si:ch211-105c13.3 Si:ch211-105c13.3 in Danio rerio

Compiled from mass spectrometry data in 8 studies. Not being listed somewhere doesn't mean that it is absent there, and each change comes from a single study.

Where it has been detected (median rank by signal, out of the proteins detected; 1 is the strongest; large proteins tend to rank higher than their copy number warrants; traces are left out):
  eye — #720 of 2700 (1 study)
  larval trunk — #1200 of 5700 (1 study)
  atrium — #1600 of 5300 (1 study)
  ventricle — #1700 of 5000 (1 study)
  larva — #2400 of 6000 (1 study)
  sperm — #2500 of 4700 (1 study)
  liver — #3100 of 5200 (1 study)
  PAC2 cells — #3700 of 6400 (1 study)
  embryo — #4300 of 7700 (1 study)

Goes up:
  day 14 (stationary phase) vs day 8 (exponential phase), in zebrafish PAC2 embryonic cell line cultured cells: 2.6× (n=4)
  day 28 (late stationary phase) vs day 4 (early exponential phase), in zebrafish PAC2 embryonic cell line cultured cells: 2.3× (n=3)

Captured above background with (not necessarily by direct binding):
  AHA-labeled (4 mM, 48 h) vs unlabeled control, in BONCAT (DBCO-agarose click) pull-downs from whole zebrafish larvae: quantified only in AHA 48 h (n=3)